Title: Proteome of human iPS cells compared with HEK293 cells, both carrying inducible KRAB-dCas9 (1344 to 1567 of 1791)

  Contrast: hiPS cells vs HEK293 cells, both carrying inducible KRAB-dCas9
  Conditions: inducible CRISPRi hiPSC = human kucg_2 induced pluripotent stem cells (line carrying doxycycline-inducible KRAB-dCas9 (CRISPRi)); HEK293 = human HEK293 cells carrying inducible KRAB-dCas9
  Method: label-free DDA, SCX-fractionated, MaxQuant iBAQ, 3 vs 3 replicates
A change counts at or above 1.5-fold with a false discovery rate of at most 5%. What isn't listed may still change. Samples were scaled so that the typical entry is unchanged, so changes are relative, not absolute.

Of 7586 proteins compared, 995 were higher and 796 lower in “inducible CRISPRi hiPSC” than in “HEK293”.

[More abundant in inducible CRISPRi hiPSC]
  CARS1, Cysteine--tRNA ligase, cytoplasmic  3-fold, 3/3 agree
  ALDH6A1, Methylmalonate-semialdehyde/malonate-semialdehyde dehydrogenase [acylating], mitochondrial  3-fold, 3/3 agree
  ITPK1, Inositol-tetrakisphosphate 1-kinase  3-fold, 3/3 agree
  TKT, Transketolase  3-fold, 3/3 agree
  ATPAF2, ATP synthase mitochondrial F1 complex assembly factor 2  3-fold, 3/3 agree
  NDUFB5, NADH dehydrogenase [ubiquinone] 1 beta subcomplex subunit 5, mitochondrial  3-fold, 3/3 agree
  NEDD4L, E3 ubiquitin-protein ligase NEDD4-like  3-fold, 3/3 agree
  ACO1, Cytoplasmic aconitate hydratase  3-fold, 3/3 agree
  TATDN1, Deoxyribonuclease TATDN1  3-fold, 3/3 agree
  MLEC, Malectin  2.9-fold, 3/3 agree
  CD320, CD320 antigen  2.9-fold, 3/3 agree
  BEND3, BEN domain-containing protein 3  2.9-fold, 3/3 agree
  SLC39A7, Zinc transporter SLC39A7  2.9-fold, 3/3 agree
  ARFIP1, Arfaptin-1  2.9-fold, 3/3 agree
  NUDT2, Bis(5'-nucleosyl)-tetraphosphatase [asymmetrical]  2.9-fold, 3/3 agree
  MAP1LC3B/MAP1LC3B2, Microtubule-associated protein 1 light chain 3 beta  2.9-fold, 3/3 agree
  SELENOF, Selenoprotein F  2.9-fold, 3/3 agree
  ACACA, Acetyl-CoA carboxylase 1  2.9-fold, 3/3 agree
  ARHGAP1, Rho GTPase-activating protein 1  2.9-fold, 3/3 agree
  SPART, Spartin  2.8-fold, 3/3 agree
  PSPH, Phosphoserine phosphatase  2.8-fold, 3/3 agree
  LPP, Lipoma-preferred partner  2.8-fold, 3/3 agree
  ELAVL2/ELAVL4, ELAV-like protein 2  2.8-fold, 3/3 agree
  PPM1B, Protein phosphatase 1B  2.8-fold, 3/3 agree
  NECTIN2, Nectin-2  2.8-fold, 3/3 agree
  MIS18A, Protein Mis18-alpha  2.8-fold, 3/3 agree
  RAB18, Ras-related protein Rab-18  2.8-fold, 3/3 agree
  CHRAC1, Chromatin accessibility complex protein 1  2.8-fold, 3/3 agree
  TMEM30A, Cell cycle control protein 50A  2.8-fold, 3/3 agree
  HMGB3, High mobility group protein B3  2.8-fold, 3/3 agree
  ACTN1, Alpha-actinin-1  2.8-fold, 3/3 agree
  ANO6, Anoctamin-6  2.8-fold, 3/3 agree
  PLD3, 5'-3' exonuclease PLD3  2.8-fold, 3/3 agree
  SNAP23, Synaptosomal-associated protein 23  2.8-fold, 3/3 agree
  EPN1, Epsin-1  2.7-fold, 3/3 agree
  SEC61G, Protein transport protein Sec61 subunit gamma  2.7-fold, 3/3 agree
  LRPAP1, Alpha-2-macroglobulin receptor-associated protein  2.7-fold, 3/3 agree
  HELLS, Lymphoid-specific helicase  2.7-fold, 3/3 agree
  PDIA3, Protein disulfide-isomerase A3  2.7-fold, 3/3 agree
  AURKA, Aurora kinase A  2.7-fold, 3/3 agree
  TMEM87A, Transmembrane protein 87A  2.7-fold, 3/3 agree
  FAM210A, Protein FAM210A  2.7-fold, 3/3 agree
  ACO2, Aconitate hydratase, mitochondrial  2.7-fold, 3/3 agree
  MYH10, Myosin-10  2.7-fold, 3/3 agree
  TMEM245, Transmembrane protein 245  2.7-fold, 3/3 agree
  SMARCAD1, SWI/SNF-related matrix-associated actin-dependent regulator of chromatin subfamily A containing DEAD/H box 1  2.7-fold, 3/3 agree
  CCNB1, G2/mitotic-specific cyclin-B1  2.7-fold, 3/3 agree
  SLC3A2, Amino acid transporter heavy chain SLC3A2  2.7-fold, 3/3 agree
  THYN1, Thymocyte nuclear protein 1  2.7-fold, 3/3 agree
  UBR4, E3 ubiquitin-protein ligase UBR4  2.7-fold, 3/3 agree
  PRORP, Mitochondrial ribonuclease P catalytic subunit  2.7-fold, 3/3 agree
  TMEM126A, Transmembrane protein 126A  2.7-fold, 3/3 agree
  EXOC6B, Exocyst complex component 6B  2.7-fold, 3/3 agree
  ADH5, Alcohol dehydrogenase class-3  2.7-fold, 3/3 agree
  C5orf22, UPF0489 protein C5orf22  2.7-fold, 3/3 agree
  ATF7IP, Activating transcription factor 7-interacting protein 1  2.7-fold, 3/3 agree
  NSFL1C, NSFL1 cofactor p47  2.7-fold, 3/3 agree
  TMEM223, Transmembrane protein 223  2.7-fold, 3/3 agree
  UPF2, Regulator of nonsense transcripts 2  2.6-fold, 3/3 agree
  HYOU1, Hypoxia up-regulated protein 1  2.6-fold, 3/3 agree
  NUDT1, Oxidized purine nucleoside triphosphate hydrolase  2.6-fold, 3/3 agree
  KCMF1, E3 ubiquitin-protein ligase KCMF1  2.6-fold, 3/3 agree
  ELOVL5, Very long chain fatty acid elongase 5  2.6-fold, 3/3 agree
  CD276, CD276 antigen  2.6-fold, 3/3 agree
  DLGAP5, Disks large-associated protein 5  2.6-fold, 3/3 agree
  PSME2, Proteasome activator complex subunit 2  2.6-fold, 3/3 agree
  POR, NADPH--cytochrome P450 reductase  2.6-fold, 3/3 agree
  RAB1B, Ras-related protein Rab-1B  2.6-fold, 3/3 agree
  SS18, Protein SSXT  2.6-fold, 3/3 agree
  VCP, Transitional endoplasmic reticulum ATPase  2.6-fold, 3/3 agree
  LAMB1, Laminin subunit beta-1  2.6-fold, 3/3 agree
  YWHAQ, 14-3-3 protein theta  2.6-fold, 3/3 agree
  SLC25A24, Mitochondrial adenyl nucleotide antiporter SLC25A24  2.6-fold, 3/3 agree
  TARBP2, RISC-loading complex subunit TARBP2  2.6-fold, 3/3 agree
  HSPA5, Endoplasmic reticulum chaperone BiP  2.6-fold, 3/3 agree
  COX20, Cytochrome c oxidase assembly protein COX20, mitochondrial  2.6-fold, 3/3 agree
  STMN1, Stathmin  2.5-fold, 3/3 agree
  GDI2, Rab GDP dissociation inhibitor beta  2.5-fold, 3/3 agree
  USO1, General vesicular transport factor p115  2.5-fold, 3/3 agree
  TRIM2, Tripartite motif-containing protein 2  2.5-fold, 3/3 agree
  EHMT1, Histone-lysine N-methyltransferase EHMT1  2.5-fold, 3/3 agree
  GOLPH3, Golgi phosphoprotein 3  2.5-fold, 3/3 agree
  PLBD2, Putative phospholipase B-like 2  2.5-fold, 3/3 agree
  SEC11A, Signal peptidase complex catalytic subunit SEC11A  2.5-fold, 3/3 agree
  COX17, Cytochrome c oxidase copper chaperone  2.5-fold, 3/3 agree
  PYGB, Glycogen phosphorylase, brain form  2.5-fold, 3/3 agree
  STRBP, Spermatid perinuclear RNA-binding protein  2.5-fold, 3/3 agree
  STX6, Syntaxin-6  2.5-fold, 3/3 agree
  TCEA1, Transcription elongation factor A protein 1  2.5-fold, 3/3 agree
  H3-3A/H3-5, Histone H3.3  2.5-fold, 3/3 agree
  TMEM41B, Transmembrane protein 41B  2.5-fold, 3/3 agree
  SPAG7, Sperm-associated antigen 7  2.5-fold, 3/3 agree
  WDR1, WD repeat-containing protein 1  2.5-fold, 3/3 agree
  L1RE1, LINE-1 retrotransposable element ORF1 protein  2.5-fold, 3/3 agree
  MOV10, Helicase MOV-10  2.5-fold, 3/3 agree
  ACOT7, Cytosolic acyl coenzyme A thioester hydrolase  2.5-fold, 3/3 agree
  ALDH3A2, Aldehyde dehydrogenase family 3 member A2  2.5-fold, 3/3 agree
  CCS, Copper chaperone for superoxide dismutase  2.5-fold, 3/3 agree
  AP2A1, AP-2 complex subunit alpha-1  2.5-fold, 3/3 agree
  HSPA13, Heat shock 70 kDa protein 13  2.5-fold, 3/3 agree
  SEC23B, Protein transport protein Sec23B  2.5-fold, 3/3 agree
  FASN, Fatty acid synthase  2.5-fold, 3/3 agree
  ACADVL, Very long-chain specific acyl-CoA dehydrogenase, mitochondrial  2.5-fold, 3/3 agree
  POGLUT2, Protein O-glucosyltransferase 2  2.5-fold, 3/3 agree
  MGST3, Glutathione S-transferase 3, mitochondrial  2.5-fold, 3/3 agree
  NIPSNAP1, Protein NipSnap homolog 1  2.5-fold, 3/3 agree
  SPCS3, Signal peptidase complex subunit 3  2.4-fold, 3/3 agree
  VAT1, Synaptic vesicle membrane protein VAT-1 homolog  2.4-fold, 3/3 agree
  ZMYM3, Zinc finger MYM-type protein 3  2.4-fold, 3/3 agree
  HK2, Hexokinase-2  2.4-fold, 3/3 agree
  SH3BGRL, Adapter SH3BGRL  2.4-fold, 3/3 agree
  RASA1, Ras GTPase-activating protein 1  2.4-fold, 3/3 agree

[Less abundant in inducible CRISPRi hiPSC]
  COMMD9, COMM domain-containing protein 9  2.2-fold, 3/3 agree
  TPRKB, EKC/KEOPS complex subunit TPRKB  2.2-fold, 3/3 agree
  ANAPC7, Anaphase-promoting complex subunit 7  2.2-fold, 3/3 agree
  CDC40, Pre-mRNA-processing factor 17  2.2-fold, 3/3 agree
  NDUFB3, NADH dehydrogenase [ubiquinone] 1 beta subcomplex subunit 3  2.2-fold, 3/3 agree
  PAAF1, Proteasomal ATPase-associated factor 1  2.2-fold, 3/3 agree
  SNAPIN, SNARE-associated protein Snapin  2.2-fold, 3/3 agree
  OSBPL9, Oxysterol-binding protein-related protein 9  2.2-fold, 3/3 agree
  PRC1, Protein regulator of cytokinesis 1  2.2-fold, 3/3 agree
  AGK, Acylglycerol kinase, mitochondrial  2.2-fold, 3/3 agree
  ATP2B4, Plasma membrane calcium-transporting ATPase 4  2.2-fold, 3/3 agree
  WDR4, tRNA (guanine-N(7)-)-methyltransferase non-catalytic subunit WDR4  2.2-fold, 3/3 agree
  UTP25, U3 small nucleolar RNA-associated protein 25 homolog  2.2-fold, 3/3 agree
  ZNRD2, Protein ZNRD2  2.2-fold, 3/3 agree
  DCK, Deoxycytidine kinase  2.2-fold, 3/3 agree
  SNX3, Sorting nexin-3  2.2-fold, 3/3 agree
  FAHD1, Oxaloacetate tautomerase FAHD1, mitochondrial  2.2-fold, 3/3 agree
  EBNA1BP2, Probable rRNA-processing protein EBP2  2.1-fold, 3/3 agree
  POLR1D, DNA-directed RNA polymerases I and III subunit RPAC2  2.1-fold, 3/3 agree
  RBM28, RNA-binding protein 28  2.1-fold, 3/3 agree
  SCCPDH, Saccharopine dehydrogenase-like oxidoreductase  2.1-fold, 3/3 agree
  BOLA2, BolA-like protein 2  2.1-fold, 3/3 agree
  NDUFA13, NADH dehydrogenase [ubiquinone] 1 alpha subcomplex subunit 13  2.1-fold, 3/3 agree
  RPA2, Replication protein A 32 kDa subunit  2.1-fold, 3/3 agree
  CKB, Creatine kinase B-type  2.1-fold, 3/3 agree
  DDX47, Probable ATP-dependent RNA helicase DDX47  2.1-fold, 3/3 agree
  MAPK1, Mitogen-activated protein kinase 1  2.1-fold, 3/3 agree
  PPP1R8, Nuclear inhibitor of protein phosphatase 1  2.1-fold, 3/3 agree
  ACAD9, Complex I assembly factor ACAD9, mitochondrial  2.1-fold, 3/3 agree
  CDCA8, Borealin  2.1-fold, 3/3 agree
  RNASEH2B, Ribonuclease H2 subunit B  2.1-fold, 3/3 agree
  PITHD1, PITH domain-containing protein 1  2.1-fold, 3/3 agree
  DCAF7, DDB1- and CUL4-associated factor 7  2.1-fold, 3/3 agree
  PRPF4, U4/U6 small nuclear ribonucleoprotein Prp4  2.1-fold, 3/3 agree
  DCXR, L-xylulose reductase  2.1-fold, 3/3 agree
  NOC4L, Nucleolar complex protein 4 homolog  2.1-fold, 3/3 agree
  PGM2, Phosphopentomutase  2.1-fold, 3/3 agree
  SOD1, Superoxide dismutase [Cu-Zn]  2.1-fold, 3/3 agree
  AKR7A2, Aflatoxin B1 aldehyde reductase member 2  2-fold, 3/3 agree
  FRG1, Protein FRG1  2-fold, 3/3 agree
  TXN, Thioredoxin  2-fold, 3/3 agree
  MRE11, Double-strand break repair protein MRE11  2-fold, 3/3 agree
  RRP15, RRP15-like protein  2-fold, 3/3 agree
  PPAN, Suppressor of SWI4 1 homolog  2-fold, 3/3 agree
  CSTB, Cystatin-B  2-fold, 3/3 agree
  SCAMP3, Secretory carrier-associated membrane protein 3  2-fold, 3/3 agree
  TFCP2, Alpha-globin transcription factor CP2  2-fold, 3/3 agree
  UBE2M, NEDD8-conjugating enzyme Ubc12  2-fold, 3/3 agree
  GCLM, Glutamate--cysteine ligase regulatory subunit  2-fold, 3/3 agree
  SNX9, Sorting nexin-9  2-fold, 3/3 agree
  TTC4, Tetratricopeptide repeat protein 4  2-fold, 3/3 agree
  DNAJC8, DnaJ homolog subfamily C member 8  2-fold, 3/3 agree
  DARS2, Aspartate--tRNA ligase, mitochondrial  2-fold, 3/3 agree
  STX7, Syntaxin-7  2-fold, 3/3 agree
  THOC3, THO complex subunit 3  2-fold, 3/3 agree
  VPS25, Vacuolar protein-sorting-associated protein 25  2-fold, 3/3 agree
  LMAN1, Protein ERGIC-53  2-fold, 3/3 agree
  MRPL37, Large ribosomal subunit protein mL37  2-fold, 3/3 agree
  ANXA2/ANXA2P2, Annexin A2  2-fold, 3/3 agree
  RMC1, Regulator of MON1-CCZ1 complex  2-fold, 3/3 agree
  NDUFA12, NADH dehydrogenase [ubiquinone] 1 alpha subcomplex subunit 12  2-fold, 3/3 agree
  LRATD2, Protein LRATD2  2-fold, 3/3 agree
  TFAM, Transcription factor A, mitochondrial  2-fold, 3/3 agree
  PIN1, Peptidyl-prolyl cis-trans isomerase NIMA-interacting 1  2-fold, 3/3 agree
  RNF40, E3 ubiquitin-protein ligase BRE1B  2-fold, 3/3 agree
  TES, Testin  2-fold, 3/3 agree
  KIF5B, Kinesin-1 heavy chain  2-fold, 3/3 agree
  CCDC86, Coiled-coil domain-containing protein 86  1.9-fold, 3/3 agree
  CMPK1, UMP-CMP kinase  1.9-fold, 3/3 agree
  IDH3A, Isocitrate dehydrogenase [NAD] subunit alpha, mitochondrial  1.9-fold, 3/3 agree
  SDHB, Succinate dehydrogenase [ubiquinone] iron-sulfur subunit, mitochondrial  1.9-fold, 3/3 agree
  ANAPC5, Anaphase-promoting complex subunit 5  1.9-fold, 3/3 agree
  HEBP2, Heme-binding protein 2  1.9-fold, 3/3 agree
  NOP16, Nucleolar protein 16  1.9-fold, 3/3 agree
  AAMP, Angio-associated migratory cell protein  1.9-fold, 3/3 agree
  LYRM7, Complex III assembly factor LYRM7  1.9-fold, 3/3 agree
  PON2, Serum paraoxonase/arylesterase 2  1.9-fold, 3/3 agree
  PRPF19, Pre-mRNA-processing factor 19  1.9-fold, 3/3 agree
  EIF2B4, Translation initiation factor eIF2B subunit delta  1.9-fold, 3/3 agree
  MAT2B, Methionine adenosyltransferase 2 subunit beta  1.9-fold, 3/3 agree
  RPF1, Ribosome production factor 1  1.9-fold, 3/3 agree
  CGGBP1, CGG triplet repeat-binding protein 1  1.8-fold, 3/3 agree
  SNX27, Sorting nexin-27  1.8-fold, 3/3 agree
  YTHDC2, 3'-5' RNA helicase YTHDC2  1.8-fold, 3/3 agree
  SFXN1, Sideroflexin-1  1.8-fold, 3/3 agree
  DIS3, Exosome complex exonuclease RRP44  1.8-fold, 3/3 agree
  GRWD1, Glutamate-rich WD repeat-containing protein 1  1.8-fold, 3/3 agree
  HAT1, Histone acetyltransferase type B catalytic subunit  1.8-fold, 3/3 agree
  RPL7L1, Ribosomal protein uL30-like  1.8-fold, 3/3 agree
  PRPS1, Ribose-phosphate pyrophosphokinase 1  1.8-fold, 3/3 agree
  DHFR, Dihydrofolate reductase  1.8-fold, 3/3 agree
  WDR82, WD repeat-containing protein 82  1.8-fold, 3/3 agree
  GSTO1, Glutathione S-transferase omega-1  1.8-fold, 3/3 agree
  VPS35, Vacuolar protein sorting-associated protein 35  1.8-fold, 3/3 agree
  IPO7, Importin-7  1.8-fold, 3/3 agree
  NDUFV1, NADH dehydrogenase [ubiquinone] flavoprotein 1, mitochondrial  1.8-fold, 3/3 agree
  GNS, N-acetylglucosamine-6-sulfatase  1.8-fold, 3/3 agree
  KPNA1, Importin subunit alpha-5  1.8-fold, 3/3 agree
  HMBS, Porphobilinogen deaminase  1.8-fold, 3/3 agree
  ADK, Adenosine kinase  1.8-fold, 3/3 agree
  PPA1, Inorganic pyrophosphatase  1.8-fold, 3/3 agree
  DDX56, Probable ATP-dependent RNA helicase DDX56  1.8-fold, 3/3 agree
  H1-10, Histone H1.10  1.7-fold, 3/3 agree
  MRTO4, mRNA turnover protein 4 homolog  1.7-fold, 3/3 agree
  SEC31A, Protein transport protein Sec31A  1.7-fold, 3/3 agree
  PSMD9, 26S proteasome non-ATPase regulatory subunit 9  1.7-fold, 3/3 agree
  PTPN11, Tyrosine-protein phosphatase non-receptor type 11  1.7-fold, 3/3 agree
  EIF2B5, Translation initiation factor eIF2B subunit epsilon  1.7-fold, 3/3 agree
  MRPS30, Large ribosomal subunit protein mL65  1.7-fold, 3/3 agree
  CPNE3, Copine-3  1.7-fold, 3/3 agree
  MRPL18, Large ribosomal subunit protein uL18m  1.7-fold, 3/3 agree
  GNAS, Guanine nucleotide-binding protein G(s) subunit alpha isoforms XLas  1.7-fold, 3/3 agree